# Saccharomyces cerevisiae IES1 Ino eighty subunit 1

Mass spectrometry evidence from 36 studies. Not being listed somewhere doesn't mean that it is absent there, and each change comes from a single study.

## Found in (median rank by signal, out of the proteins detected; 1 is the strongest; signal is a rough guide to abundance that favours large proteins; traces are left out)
cultured cells  #2100 of 3800 (27 studies, middle half 1800 to 2400)
colonies  #1700 of 2500 (1 study)

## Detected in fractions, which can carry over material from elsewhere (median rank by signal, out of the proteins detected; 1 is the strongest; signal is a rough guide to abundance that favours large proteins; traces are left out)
cultured cells, chromatin  #220 of 4300 (2 studies, 190 to 240)
cultured cells, nucleus  #940 of 3300 (1 study)

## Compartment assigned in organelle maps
nucleus  yeast cells

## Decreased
chromatin fraction of alpha-factor G1-arrested Saccharomyces cerevisiae cells | Zeocin vs untreated, in wild-type cells | 3.7x (n=3)

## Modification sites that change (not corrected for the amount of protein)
S36 phosphorylation (P43579): Saccharomyces cerevisiae cells grown in SD medium | heat shock vs exponential growth, both untreated | 3.7x lower (n=3)
S555 phosphorylation (P43579): Saccharomyces cerevisiae cells grown in synthetic dextrose complete medium | rapamycin for 1 h vs untreated, in npr1 deletion cells | 2.1x higher (n=3)
S574 phosphorylation (P43579): Saccharomyces cerevisiae cells grown in SD medium | 8 days of starvation vs exponential growth, both untreated | quantified only in day 8 untreated (n=3)
S574 phosphorylation (P43579): Saccharomyces cerevisiae wild-type cells grown in synthetic dextrose complete medium | nitrogen starvation vs exponential growth, wild type | 2.6x lower (n=6)
S574 phosphorylation (P43579): Saccharomyces cerevisiae BY4741 cells | starvation vs exponential growth | 13x higher (n=2)
T516 phosphorylation (P43579): Saccharomyces cerevisiae wild-type cells grown in synthetic dextrose complete medium | nitrogen starvation vs exponential growth, wild type | 2.1x higher (n=6)
T518 phosphorylation (P43579): Saccharomyces cerevisiae wild-type cells grown in synthetic dextrose complete medium | nitrogen starvation vs exponential growth, wild type | 2.5x higher (n=6)
T535 phosphorylation (P43579): Saccharomyces cerevisiae cells grown in SD medium | 8 days of starvation vs exponential growth, both untreated | quantified only in day 8 untreated (n=3)
T535 phosphorylation (P43579): Saccharomyces cerevisiae BY4741 cells | starvation vs exponential growth | 25x higher (n=2)
T567 phosphorylation (P43579): Saccharomyces cerevisiae cells grown in SD medium | 8 days of starvation vs exponential growth, both untreated | 6.1x lower (n=3)